Homo sapiens HPGDS (Hematopoietic prostaglandin D synthase)

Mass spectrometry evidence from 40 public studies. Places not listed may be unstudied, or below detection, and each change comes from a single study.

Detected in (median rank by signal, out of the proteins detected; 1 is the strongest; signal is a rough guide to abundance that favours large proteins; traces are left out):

skin-derived mast cells; #170 of 4100 (1 study)
adipose tissue mast cells; #250 of 3000 (1 study)
microglia; #510 of 7200 (1 study)
iPSC-derived microglia; #460 of 4800 (4 studies, 360 to 2200)
iPSC-derived macrophages; #730 of 4500 (4 studies, 250 to 2000)
skin mast cells; #900 of 2900 (1 study)
KG-1a cells; #1700 of 6000 (1 study)
LOUCY cells; #1400 of 3600 (1 study)
synovial membrane; #2300 of 7000 (1 study)
skin; #2100 of 5200 (3 studies, 2000 to 3600)
KG-1 cells; #2500 of 6000 (1 study)
jejunal mucosa; #2600 of 6400 (1 study)
UT-7 cells; #2700 of 5900 (1 study)
lung; #3100 of 7300 (4 studies, 1900 to 5200)
mobilized peripheral blood CD34+ cells; #3400 of 8300 (1 study)
MEG-01 cells; #3200 of 7400 (1 study)
jejunal enterocytes; #3100 of 6200 (1 study)
TEX cells; #3700 of 6800 (1 study)
pancreatic tumor; #4300 of 8200 (2 studies, 4200 to 4400)
melanoma; #4200 of 7300 (1 study)
testis; #3800 of 5700 (1 study)
thoracic aorta; #4100 of 6800 (1 study)
kidney; #4200 of 6400 (1 study)
breast; #4500 of 7300 (1 study)
ovarian tumor; #5300 of 8900 (1 study)
colorectal tumor; #6200 of 10000 (1 study)

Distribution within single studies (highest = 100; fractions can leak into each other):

KG-1a cells 100, KG-1 cells 50, UT-7 cells 43, ME-1 cells 11, down to SET-2 cells 6
BE-13 cells 100, MOLT-13 cells 94, PEER cells 57, MOLT-14 cells 22, down to COG-LL-394h cells 5
SK-N-AS cells 100, Jurkat cells 4, CAL-33 cells 2

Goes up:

CD34-positive hematopoietic stem cells from mobilized peripheral blood of healthy donors, expanded in vitro; 14 days on 3D PDMS scaffolds vs day 0: 4.7× (n=4)
human HL-60 clone 15 cells; sodium butyrate plus IL-5 (5 days) vs undifferentiated: quantified only in Butyrate + IL-5 (n=4)

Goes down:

surgically resected breast tissue from patients with triple-negative breast cancer; triple-negative breast tumor vs matched adjacent non-tumor tissue: 2.1× (n=9)
colon tissue from colorectal cancer patients; colorectal cancer tumor vs adjacent normal tissue: 4.9× (n=45)
lung tissue of non-small cell lung cancer patients; lung tumor vs normal tumor-adjacent tissue: 1.7× (n=25)
early-stage non-small cell lung cancer tumours; large cell carcinoma vs adenocarcinoma: 1.4× (n=22)
early-stage non-small cell lung cancer tumours; large cell neuroendocrine carcinoma vs adenocarcinoma: 1.6× (n=10)
human MEG-01 megakaryoblastic cells; wild-type FLI1 overexpression vs empty vector: 1.6× (n=4)
full-thickness skin biopsies from leg wounds of healthy older adults; 2 days after wounding vs 1 day after wounding: 1.5× (n=14)
full-thickness skin biopsies from leg wounds of healthy older adults; 7 days after wounding vs 1 day after wounding: 2× (n=14)